Title: Lysine ubiquitylation sites in human left atrial appendage: permanent atrial fibrillation versus sinus rhythm in valve-surgery patients (rows 1–378 of 1136)

Left atrial appendage tissue was removed during valve surgery from patients in permanent atrial fibrillation (lasting at least a year) or in sinus rhythm; patients with coronary artery disease were excluded, and each sample pools tissue from three patients. After trypsin digestion, peptides carrying the diglycine remnant were enriched with an antibody and quantified. Ubiquitin leaves this glycine-glycine stub on the modified lysine, so each row reports one ubiquitylated lysine.

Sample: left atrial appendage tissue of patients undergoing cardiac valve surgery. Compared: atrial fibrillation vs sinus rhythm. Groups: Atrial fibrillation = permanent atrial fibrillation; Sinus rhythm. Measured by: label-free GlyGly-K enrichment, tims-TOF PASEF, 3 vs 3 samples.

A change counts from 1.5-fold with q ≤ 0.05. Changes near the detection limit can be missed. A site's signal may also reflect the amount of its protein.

Of 3399 ubiquitylation (GlyGly on lysine) sites compared, 575 were higher and 561 lower in “Atrial fibrillation” than in “Sinus rhythm”.

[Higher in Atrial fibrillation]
TUBB/TUBB8/TUBB8B/… K252 [P07437]: 33x, q=3e-05; TECRL K53 [Q5HYJ1]: 20x, q=0.0006; GJA1 K134 [P17302]: 16x, q=0.02; DTNA K7 [Q9Y4J8]: 15x, q=2e-06; GJA5 K130 [P36382]: 11x, q=2e-06; TUBB K58 [P07437]: 9.3x, q=2e-06; TUBB4B K58 [P68371]: 8.5x, q=2e-06; GJA1 K133 [P17302]: 7.6x, q=0.0002; KTN1 K256 [Q86UP2]: 6.9x, q=3e-05; FLNC K1014 [Q14315]: 6.5x, q=0.001; ITGB4 K915 [P16144]: 6.5x, q=4e-07; MYH7 K1294 [P12883]: 6.3x, q=3e-06.
TUBB/TUBB4B/TUBB2A/… K324 [P07437]: 6.1x, q=2e-06; TUBA1B/TUBA1A/TUBA3D/… K326 [P68363]: 6x, q=3e-05; TUBA1B/TUBA4A/TUBA1A/… K311 [P68363]: 5.8x, q=1e-05; HSPA1B/HSPA1A K328 [P0DMV9]: 5.4x, q=4e-05; MYH7 K1410 [P12883]: 5.4x, q=0.0007; SDC2 K193 [P34741]: 5.3x, q=0.0002; H1-2 K17 [P16403]: 5.3x, q=3e-05; MYH7 K351 [P12883]: 5.2x, q=9e-07; VDAC2 K64 [P45880]: 5.1x, q=1e-05; MYH7 K1729 [P12883]: 4.9x, q=0.001; TUBA1B/TUBA1A/TUBA3D/… K60 [P68363]: 4.8x, q=0.0005; AP2B1/AP1B1 K117 [P63010]: 4.7x, q=8e-05.
TP53INP2 K165 [Q8IXH6]: 4.6x, q=5e-05; ATP2B4 K252 [P23634]: 4.5x, q=0.0002; ITGA9 K1033 [Q13797]: 4.5x, q=0.0001; TUBA1B/TUBAL3/TUBA4A/… K394 [P68363]: 4.4x, q=0.0002; KTN1 K265 [Q86UP2]: 4.3x, q=2e-06; MYH7 K865 [P12883]: 4.3x, q=0.008; TUBA1B/TUBAL3/TUBA4A/… K401 [P68363]: 4.2x, q=8e-06; CPNE5 K102 [Q9HCH3]: 4.1x, q=2e-06; MXRA8 K428 [Q9BRK3]: 4.1x, q=1e-06; SNF8 K134 [Q96H20]: 4.1x, q=6e-05; TNK2 K131 [Q07912]: 4.1x, q=2e-06; MXRA8 K410 [Q9BRK3]: 4x, q=3e-05.
MYH7/MYH13 K611 [P12883]: 4x, q=2e-06; UCHL1 K4 [P09936]: 4x, q=9e-05; TNFAIP1 K168 [Q13829]: 4x, q=3e-05; CISD1 K68 [Q9NZ45]: 4x, q=4e-06; VDAC1 K266 [P21796]: 4x, q=2e-05; ABHD17A K92 [Q96GS6]: 3.9x, q=0.02; MYH7 K635 [P12883]: 3.9x, q=0.0001; MYH7/MYH13 K598 [P12883]: 3.9x, q=2e-06; MYH7 K559 [P12883]: 3.8x, q=5e-06; HSPA1B/HSPA1A K71 [P0DMV9]: 3.8x, q=6e-05; EPN1 K107 [Q9Y6I3]: 3.8x, q=4e-06; MYO1C K740 [O00159]: 3.8x, q=6e-05.
MYH7 K997 [P12883]: 3.7x, q=0.001; MYH7 K83 [P12883]: 3.7x, q=3e-06; CRY2 K475 [Q49AN0]: 3.7x, q=3e-05; TNFAIP1 K21 [Q13829]: 3.6x, q=3e-05; MYH7 K1316 [P12883]: 3.6x, q=3e-05; MYH7 K1521 [P12883]: 3.6x, q=0.0003; MYH7 K72 [P12883]: 3.5x, q=1e-05; DSP K1700 [P15924]: 3.5x, q=3e-05; ADCY6 K934 [O43306]: 3.5x, q=0.005; FUNDC2 K150 [Q9BWH2]: 3.5x, q=9e-05; MYH7 K1324 [P12883]: 3.5x, q=4e-06; STBD1 K164 [O95210]: 3.5x, q=0.0008.
ATP1A2 K567 [P50993]: 3.5x, q=0.008; AP2B1/AP1B1 K131 [P63010]: 3.4x, q=0.0003; MYH7 K1305 [P12883]: 3.4x, q=4e-06; MFN2 K416 [O95140]: 3.4x, q=1e-05; VDAC1 K109 [P21796]: 3.4x, q=2e-06; RDX K162 [P35241]: 3.4x, q=0.03; ATP2C1 K496 [P98194]: 3.3x, q=7e-05; SYNPO K737 [Q8N3V7]: 3.3x, q=3e-05; CUL3 K301 [Q13618]: 3.3x, q=3e-05; MYH7 K1279 [P12883]: 3.2x, q=2e-06; TGFBR1 K502 [P36897]: 3.2x, q=8e-05; RAP1A/RAP1B K5 [P62834]: 3.2x, q=0.002.
SCN5A K443 [Q14524]: 3.2x, q=0.0009; MYH7 K1106 [P12883]: 3.1x, q=2e-06; LRSAM1 K564 [Q6UWE0]: 3.1x, q=1e-05; MYH11 K1813 [P35749]: 3.1x, q=2e-06; STAM2 K284 [O75886]: 3.1x, q=7e-05; HSPA1B/HSPA1A K108 [P0DMV9]: 3.1x, q=1e-05; GJA1 K136 [P17302]: 3.1x, q=2e-06; DDI2 K289 [Q5TDH0]: 3.1x, q=2e-06; VDAC2 K121 [P45880]: 3x, q=2e-06; MYH7 K1247 [P12883]: 3x, q=2e-06; SLC12A7 K893 [Q9Y666]: 3x, q=0.0001; MYH7 K1503 [P12883]: 3x, q=6e-05.
CCDC50 K129 [Q8IVM0]: 3x, q=3e-05; HSPA8 K56 [P11142]: 3x, q=6e-06; MYH7 K841 [P12883]: 2.9x, q=2e-06; MYH7 K413 [P12883]: 2.9x, q=3e-05; MYH7 K1848 [P12883]: 2.9x, q=2e-06; MYH7 K1528 [P12883]: 2.9x, q=2e-06; SHARPIN K189 [Q9H0F6]: 2.9x, q=2e-06; RAB21 K157 [Q9UL25]: 2.9x, q=3e-06; MYH7 K34 [P12883]: 2.9x, q=4e-05; KCNN3 K654 [Q9UGI6]: 2.9x, q=0.0001; MYH7 K1831 [P12883]: 2.9x, q=2e-06; MYH7 K35 [P12883]: 2.8x, q=2e-06.
SRGAP2 K603 [O75044]: 2.8x, q=0.003; SYNM K1128 [O15061]: 2.8x, q=5e-05; SYNPO K594 [Q8N3V7]: 2.8x, q=2e-05; ANXA7 K430 [P20073]: 2.8x, q=0.0002; SDC2 K197 [P34741]: 2.8x, q=0.03; CD93 K619 [Q9NPY3]: 2.8x, q=0.0003; NCKAP1 K501 [Q9Y2A7]: 2.8x, q=0.0007; PLEKHM3 K84 [Q6ZWE6]: 2.8x, q=8e-06; STX11 K260 [O75558]: 2.8x, q=0.004; HSPA8 K71 [P11142]: 2.8x, q=2e-06; MDH1 K214 [P40925]: 2.8x, q=0.04; MYH7 K1557 [P12883]: 2.8x, q=0.004.
TVP23B K192 [Q9NYZ1]: 2.8x, q=9e-05; SLC7A2 K461 [P52569]: 2.7x, q=0.0002; PRKAR1A/PRKAR1B K349 [P10644]: 2.7x, q=0.0005; MYH7 K1930 [P12883]: 2.7x, q=2e-06; LRP4 K1777 [O75096]: 2.7x, q=0.0005; SLC26A11 K600 [Q86WA9]: 2.7x, q=4e-05; EXOC6B K118 [Q9Y2D4]: 2.7x, q=0.0003; ITCH K478 [Q96J02]: 2.7x, q=3e-05; TM7SF3 K553 [Q9NS93]: 2.6x, q=0.007; PLCB4 K1022 [Q15147]: 2.6x, q=7e-06; MYH7 K853 [P12883]: 2.6x, q=6e-06; CLTC/CLTCL1 K507 [Q00610]: 2.6x, q=0.0007.
SLC43A3 K264 [Q8NBI5]: 2.6x, q=0.0002; SLC4A7 K34 [Q9Y6M7]: 2.6x, q=0.0003; SYNPO K622 [Q8N3V7]: 2.6x, q=5e-05; BRCC3 K51 [P46736]: 2.6x, q=6e-06; VDAC2 K277 [P45880]: 2.6x, q=7e-05; MYH7 K951 [P12883]: 2.6x, q=3e-06; ADCY6/ADCY5 K954 [O43306]: 2.6x, q=0.002; PGK1/PGK2 K156 [P00558]: 2.5x, q=0.001; NEDD4/NEDD4L K864 [P46934]: 2.5x, q=0.005; NES K925 [P48681]: 2.5x, q=4e-05; PICALM K318 [Q13492]: 2.5x, q=0.0006; MOAP1 K63 [Q96BY2]: 2.5x, q=0.02.
SCAMP4 K185 [Q969E2]: 2.5x, q=0.0007; ARL8A K141 [Q96BM9]: 2.5x, q=2e-06; UBTD1/UBTD2 K50 [Q9HAC8]: 2.5x, q=0.001; TAX1BP1 K450 [Q86VP1]: 2.5x, q=0.001; MACROH2A1 K123 [O75367]: 2.5x, q=2e-06; MYH7 K1082 [P12883]: 2.5x, q=2e-06; LGALS1 K108 [P09382]: 2.5x, q=0.02; EHD3 K475 [Q9NZN3]: 2.5x, q=1e-05; MSN K352 [P26038]: 2.5x, q=2e-06; MYH7 K744 [P12883]: 2.5x, q=0.0002; OPTN K435 [Q96CV9]: 2.5x, q=1e-05; ZNF451 K731 [Q9Y4E5]: 2.5x, q=0.0004.
SYNPO K630 [Q8N3V7]: 2.5x, q=3e-05; EPN1 K117 [Q9Y6I3]: 2.4x, q=0.0001; GNAI2 K313 [P04899]: 2.4x, q=8e-06; MYH7 K58 [P12883]: 2.4x, q=3e-06; ANKRD1 K153 [Q15327]: 2.4x, q=0.04; EPN2 K135 [O95208]: 2.4x, q=2e-06; VDAC3 K163 [Q9Y277]: 2.4x, q=0.003; H2AC6/H2AC25/H2AC4/… K119 [Q93077]: 2.4x, q=5e-06; RCBTB1 K283 [Q8NDN9]: 2.4x, q=6e-05; CLDND1 K248 [Q9NY35]: 2.4x, q=7e-05; NACA/NACA4P K1971 [E9PAV3]: 2.4x, q=0.01; ANKRD1 K143 [Q15327]: 2.4x, q=0.0007.
ADCY6 K568 [O43306]: 2.4x, q=7e-05; TTN K19910 [Q8WZ42]: 2.4x, q=0.02; SLC43A3 K249 [Q8NBI5]: 2.4x, q=2e-06; RDX K352 [P35241]: 2.4x, q=4e-06; TTN K13598 [Q8WZ42]: 2.4x, q=1e-05; SCN5A K442 [Q14524]: 2.4x, q=3e-05; MYH7 K106 [P12883]: 2.4x, q=0.001; ADPRHL1 K135 [Q8NDY3]: 2.4x, q=0.02; ABRAXAS2 K229 [Q15018]: 2.4x, q=7e-06; CUL3 K326 [Q13618]: 2.4x, q=8e-06; PRKAG2 K332 [Q9UGJ0]: 2.4x, q=3e-05; ABCB6 K771 [Q9NP58]: 2.4x, q=0.008.
MDH1 K142 [P40925]: 2.3x, q=0.0001; GJA1 K128 [P17302]: 2.3x, q=0.0005; FHL2 K220 [Q14192]: 2.3x, q=0.0008; EPS15 K818 [P42566]: 2.3x, q=3e-06; MYH11 K1520 [P35749]: 2.3x, q=6e-05; MYH7 K43 [P12883]: 2.3x, q=1e-05; STEAP4 K187 [Q687X5]: 2.3x, q=0.0002; CYB5R3 K115 [P00387]: 2.3x, q=6e-06; ANK3 K1029 [Q12955]: 2.3x, q=9e-06; RBM24/RBM38 K91 [Q9BX46]: 2.3x, q=2e-05; CCDC50 K119 [Q8IVM0]: 2.3x, q=6e-06; GRAMD4 K432 [Q6IC98]: 2.3x, q=3e-05.
ADH1B/ADH1C K114 [P00325]: 2.3x, q=0.02; GIMAP4 K282 [Q9NUV9]: 2.3x, q=3e-05; POPDC1 K122 [Q8NE79]: 2.3x, q=3e-06; SLC6A6 K6 [P31641]: 2.3x, q=0.0003; CSRP3 K32 [P50461]: 2.3x, q=3e-05; PGK1 K6 [P00558]: 2.3x, q=0.0007; ARL8B K141 [Q9NVJ2]: 2.3x, q=3e-06; SLC12A4 K893 [Q9UP95]: 2.3x, q=2e-05; PIK3C2B K465 [O00750]: 2.3x, q=0.0001.

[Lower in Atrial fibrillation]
TTN K13970 [Q8WZ42]: 12x, q=0.0004; TTN K16085 [Q8WZ42]: 11x, q=2e-05; TTN K18807 [Q8WZ42]: 8.3x, q=1e-05; MYH6 K1412 [P13533]: 8.1x, q=4e-07; ALDOC K330 [P09972]: 7.7x, q=4e-07; TTN K14989 [Q8WZ42]: 7.6x, q=0.001; TTN K16047 [Q8WZ42]: 7.5x, q=0.001; TTN K31956 [Q8WZ42]: 5.9x, q=3e-05.
TTN K19302 [Q8WZ42]: 5.7x, q=2e-05; TTN K12384 [Q8WZ42]: 5.1x, q=3e-06; TTN K17223 [Q8WZ42]: 5x, q=0.003; TTN K12502 [Q8WZ42]: 4.9x, q=2e-05; TTN K12264 [Q8WZ42]: 4.8x, q=5e-05; TTN K13566 [Q8WZ42]: 4.8x, q=4e-05; TTN K12237 [Q8WZ42]: 4.7x, q=4e-06; TTN K15798 [Q8WZ42]: 4.7x, q=3e-06.
OBSCN K2031 [Q5VST9]: 4.4x, q=4e-06; TTN K19115 [Q8WZ42]: 4.3x, q=2e-06; MYH9 K760 [P35579]: 4.3x, q=0.02; H1-4 K17 [P10412]: 4.2x, q=2e-06; MYOM3 K538 [Q5VTT5]: 4.2x, q=0.0003; GFPT1 K48 [Q06210]: 4.1x, q=2e-06; TTN K32126 [Q8WZ42]: 4.1x, q=0.003; TTN K12143 [Q8WZ42]: 4x, q=2e-06.
MYH6 K552 [P13533]: 4x, q=4e-06; TTN K12863 [Q8WZ42]: 4x, q=6e-05; PLA2G2A K87 [P14555]: 3.7x, q=4e-05; TTN K12446 [Q8WZ42]: 3.7x, q=5e-06; MYO18B K1798 [Q8IUG5]: 3.7x, q=0.001; MYH7/MYH6 K549 [P12883]: 3.7x, q=2e-06; TTN K16112 [Q8WZ42]: 3.6x, q=2e-06; MYH6 K1932 and/or K1934 [P13533]: 3.6x, q=0.0002.
TTN K22855 [Q8WZ42]: 3.6x, q=0.0001; TTN K21739 [Q8WZ42]: 3.6x, q=1e-05; TTN K27089 [Q8WZ42]: 3.6x, q=0.007; TTN K27343 [Q8WZ42]: 3.6x, q=7e-06; TTN K17413 [Q8WZ42]: 3.6x, q=5e-06; ALDOA K322 [P04075]: 3.5x, q=2e-06; TNNC1 K90 [P63316]: 3.5x, q=0.04; ALDOA K330 [P04075]: 3.5x, q=8e-05.
TTN K21059 [Q8WZ42]: 3.5x, q=0.002; TTN K6607 [Q8WZ42]: 3.4x, q=0.0007; TTN K6977 [Q8WZ42]: 3.3x, q=4e-05; TTN K27645 [Q8WZ42]: 3.3x, q=0.001; CKM K15 [P06732]: 3.3x, q=2e-06; KRT19/KRT17 K168 [P08727]: 3.2x, q=8e-05; MYOM3 K724 [Q5VTT5]: 3.2x, q=0.0002; MYO18A K912 [Q92614]: 3.2x, q=0.0001.
TTN K26264 [Q8WZ42]: 3.2x, q=5e-06; KRT19 K216 [P08727]: 3.2x, q=0.0001; TTN K9765 [Q8WZ42]: 3.1x, q=7e-06; MYBPC3 K312 [Q14896]: 3.1x, q=1e-05; TTN K33883 [Q8WZ42]: 3.1x, q=0.0002; TTN K16505 [Q8WZ42]: 3.1x, q=3e-06; CKM K40 [P06732]: 3.1x, q=2e-06; TTN K22306 [Q8WZ42]: 3.1x, q=0.0008.
TTN K14855 [Q8WZ42]: 3.1x, q=0.0001; TTN K4063 [Q8WZ42]: 3.1x, q=2e-05; MYOM3 K253 [Q5VTT5]: 3x, q=2e-06; TTN K12575 [Q8WZ42]: 3x, q=2e-06; TTN K25490 [Q8WZ42]: 3x, q=3e-05; STAT3 K626 [P40763]: 3x, q=0.0001; TTN K19006 [Q8WZ42]: 3x, q=0.0001; TTN K3764 [Q8WZ42]: 2.9x, q=6e-05.
MYOM3 K263 [Q5VTT5]: 2.9x, q=2e-06; TTN K14741 [Q8WZ42]: 2.9x, q=2e-05; MYOM2 K100 [P54296]: 2.9x, q=4e-05; HBB K83 [P68871]: 2.9x, q=0.0002; TTN K13866 [Q8WZ42]: 2.9x, q=8e-06; TTN K24613 [Q8WZ42]: 2.9x, q=0.001; MYO18A K1984 [Q92614]: 2.9x, q=3e-05; MYH6 K560 [P13533]: 2.9x, q=8e-05.
MYH6 K67 [P13533]: 2.9x, q=0.02; RNH1 K173 [P13489]: 2.8x, q=0.0006; MYH7/MYH6 K397 [P12883]: 2.8x, q=1e-05; TPM1 K77 [P09493]: 2.8x, q=7e-06; MYH6 K1018 [P13533]: 2.8x, q=0.02; MYOM1 K256 [P52179]: 2.8x, q=0.0005; TTN K12131 [Q8WZ42]: 2.8x, q=7e-05; KRT8 K198 [P05787]: 2.8x, q=0.0005.
TTN K19731 [Q8WZ42]: 2.8x, q=1e-05; TTN K15049 [Q8WZ42]: 2.8x, q=0.004; MYOM2 K35 [P54296]: 2.7x, q=2e-06; TTN K10132 [Q8WZ42]: 2.7x, q=0.0004; TTN K29635 [Q8WZ42]: 2.7x, q=4e-05; MYH6 K58 [P13533]: 2.7x, q=2e-06; MYH6 K430 [P13533]: 2.7x, q=8e-05; TTN K25421 [Q8WZ42]: 2.7x, q=0.003.
TTN K20861 [Q8WZ42]: 2.7x, q=0.0008; TTN K4043 [Q8WZ42]: 2.7x, q=0.004; TTN K21090 [Q8WZ42]: 2.7x, q=8e-06; MYOM3 K667 [Q5VTT5]: 2.7x, q=4e-06; TNNC1 K106 [P63316]: 2.7x, q=0.004; TTN K19476 [Q8WZ42]: 2.7x, q=9e-05; MYH3/MYH1/MYH6/… K953 [P11055]: 2.6x, q=0.0001; PTGIS K405 [Q16647]: 2.6x, q=6e-06.
UBC/UBB/UBA52/… K63 [P0CG48]: 2.6x, q=0.0001; TTN K19670 [Q8WZ42]: 2.6x, q=0.003; TTN K19886 [Q8WZ42]: 2.6x, q=0.002; TTN K15036 [Q8WZ42]: 2.6x, q=0.001; TTN K16768 [Q8WZ42]: 2.6x, q=8e-06; MYH6 K566 [P13533]: 2.6x, q=2e-05; TTN K22820 [Q8WZ42]: 2.6x, q=8e-06; TTN K4228 [Q8WZ42]: 2.6x, q=2e-06.
MYH6 K1318 [P13533]: 2.6x, q=2e-06; TTN K24254 [Q8WZ42]: 2.6x, q=6e-05; MYH6 K83 [P13533]: 2.6x, q=2e-06; TTN K12535 [Q8WZ42]: 2.6x, q=9e-05; TTN K19982 [Q8WZ42]: 2.6x, q=0.004; TTN K16586 [Q8WZ42]: 2.5x, q=3e-05; MYOM3 K721 [Q5VTT5]: 2.5x, q=1e-05; CKM K265 [P06732]: 2.5x, q=9e-06.
UBA1 K635 [P22314]: 2.5x, q=0.009; GDI2 K360 [P50395]: 2.5x, q=0.04; TXLNB K298 [Q8N3L3]: 2.5x, q=0.0007; TTN K26792 [Q8WZ42]: 2.5x, q=0.001; TTN K23355 [Q8WZ42]: 2.5x, q=0.002; ANXA6 K135 [P08133]: 2.5x, q=2e-06; TTN K19312 [Q8WZ42]: 2.5x, q=0.0007; CFL1 K45 [P23528]: 2.5x, q=0.0002.
TTN K14894 [Q8WZ42]: 2.4x, q=8e-06; TTN K17989 [Q8WZ42]: 2.4x, q=0.0009; TTN K9853 [Q8WZ42]: 2.4x, q=4e-06; TPM2 K205 [P07951]: 2.4x, q=2e-06; TTN K28981 [Q8WZ42]: 2.4x, q=2e-05; TTN K32031 [Q8WZ42]: 2.4x, q=0.0003; TRIM22 K138 [Q8IYM9]: 2.4x, q=0.02; TTN K21614 [Q8WZ42]: 2.4x, q=4e-05.
MYH7/MYH6 K450 [P12883]: 2.4x, q=2e-06; TMED7 K215 [Q9Y3B3]: 2.4x, q=2e-05; TTN K24533 [Q8WZ42]: 2.4x, q=3e-05; MYH6 K1505 [P13533]: 2.4x, q=0.0002; MYOM1 K706 [P52179]: 2.4x, q=5e-05; TTN K31564 [Q8WZ42]: 2.4x, q=8e-06; MYOM1 K291 [P52179]: 2.4x, q=9e-05; GAP43 K37 [P17677]: 2.4x, q=1e-05.
TTN K4435 [Q8WZ42]: 2.4x, q=4e-05; MCL1 K40 [Q07820]: 2.4x, q=3e-05; MYOM1 K1393 [P52179]: 2.4x, q=3e-06; TRIM63 K291 [Q969Q1]: 2.4x, q=3e-06; TTN K29946 [Q8WZ42]: 2.4x, q=2e-06; MYH6 K1264 [P13533]: 2.3x, q=6e-06; TTN K7647 [Q8WZ42]: 2.3x, q=3e-06; UBE2L5/UBE2L3 K73 [A0A1B0GUS4]: 2.3x, q=2e-06.
TTN K14395 [Q8WZ42]: 2.3x, q=2e-05; MYOM2 K1454 [P54296]: 2.3x, q=3e-05; TTN K24315 [Q8WZ42]: 2.3x, q=4e-06; TTN K13200 [Q8WZ42]: 2.3x, q=7e-06; TNNT2 K134 [P45379]: 2.3x, q=3e-06; USP28 K385 [Q96RU2]: 2.3x, q=0.001; TTN K4428 [Q8WZ42]: 2.3x, q=3e-05; TNNC1 K17 [P63316]: 2.3x, q=9e-05.
TTN K29385 [Q8WZ42]: 2.3x, q=3e-06; PSMD10 K30 [O75832]: 2.3x, q=9e-06; TTN K34024 [Q8WZ42]: 2.3x, q=4e-05; MYH6 K72 [P13533]: 2.3x, q=3e-05; MYOM1 K1679 [P52179]: 2.3x, q=1e-05; MYH6 K1861 [P13533]: 2.3x, q=0.03; APCS K162 [P02743]: 2.3x, q=8e-06; TTN K31797 [Q8WZ42]: 2.3x, q=0.005.
TTN K3284 [Q8WZ42]: 2.3x, q=0.0003; TRIM55 K49 [Q9BYV6]: 2.3x, q=3e-06; TNIP1 K289 [Q15025]: 2.3x, q=0.0007; MYH6 K1850 [P13533]: 2.3x, q=0.007; APOC3 K44 [P02656]: 2.3x, q=6e-05; CCT8 K235 [P50990]: 2.3x, q=7e-05; TTN K17028 [Q8WZ42]: 2.3x, q=0.0004; TTN K27307 [Q8WZ42]: 2.3x, q=4e-05.
TTN K17692 [Q8WZ42]: 2.3x, q=3e-05; TTN K26245 [Q8WZ42]: 2.2x, q=1e-05; TRIM55 K293 [Q9BYV6]: 2.2x, q=1e-05; USP5 K163 [P45974]: 2.2x, q=0.003; ARHGDIA K141 [P52565]: 2.2x, q=7e-05; LYVE1 K271 [Q9Y5Y7]: 2.2x, q=4e-05; PSMC1 K430 [P62191]: 2.2x, q=0.006; STAT2 K443 [P52630]: 2.2x, q=0.0007.
RER1 K181 [O15258]: 2.2x, q=0.001; MORF4L1 K143 [Q9UBU8]: 2.2x, q=3e-05; TPM3/TPM1 K71 [P06753]: 2.2x, q=3e-06; SERPINA1 K359 [P01009]: 2.2x, q=0.002; CAST K452 [P20810]: 2.2x, q=0.005; TNNT2 K124 [P45379]: 2.2x, q=0.002; RPN1 K538 [P04843]: 2.2x, q=2e-05; PLEC K3384 [Q15149]: 2.2x, q=0.0002.
PSMD3 K54 [O43242]: 2.2x, q=0.0001; MORF4L1 K127 [Q9UBU8]: 2.2x, q=0.002; TTN K21225 [Q8WZ42]: 2.2x, q=0.01; TTN K18410 [Q8WZ42]: 2.2x, q=0.05; HUWE1 K3452 [Q7Z6Z7]: 2.2x, q=5e-05.

Many sites on sarcomeric proteins show less ubiquitylation in fibrillating atria, including titin, alpha-myosin heavy chain (MYH6) and myomesin-3. Sites on beta-myosin heavy chain (MYH7), the gap-junction connexins 43 (GJA1) and 40 (GJA5), and tubulins are higher. Site intensities were not corrected for the amount of each protein, so a change may reflect how much of the protein is present rather than how heavily it is modified, and the diglycine remnant is also left by NEDD8 and ISG15.